== UBE4A, U-box domain-containing protein, Gallus gallus ==

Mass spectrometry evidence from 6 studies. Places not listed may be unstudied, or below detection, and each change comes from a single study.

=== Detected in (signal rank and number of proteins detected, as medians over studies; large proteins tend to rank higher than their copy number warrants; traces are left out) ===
  DT40 cells | no. 1400 of 5100 (2 studies, 1100 to 1700)
  midbrain | no. 2400 of 5800 (1 study)
  liver | no. 3100 of 5300 (1 study)
  brain | no. 4200 of 6300 (1 study)

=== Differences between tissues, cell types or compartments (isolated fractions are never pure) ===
  migrasomes (collagen) vs cell body, in Gallus gallus embryo cells: 1.4x lower (n=3)